## Arabidopsis thaliana CKL1 – Casein kinase 1-like protein 1

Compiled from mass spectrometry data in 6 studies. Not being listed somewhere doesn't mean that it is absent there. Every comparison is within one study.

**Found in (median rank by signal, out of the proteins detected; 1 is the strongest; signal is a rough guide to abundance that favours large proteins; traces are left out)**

• seedling [no. 3500 of 5800 (3 studies, 2900 to 3600)]
• whole plant [no. 4900 of 7600 (2 studies, 3000 to 6900)]

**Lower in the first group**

• nitrogen starvation vs control with nitrogen — Arabidopsis thaliana Col-0 plants — 2.5× (n=4)

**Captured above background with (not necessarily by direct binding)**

• ERC1-TurboID pull-down vs TurboID alone — streptavidin pull-downs of biotinylated proteins from Arabidopsis thaliana seedlings expressing TurboID — 3.2× (n=3)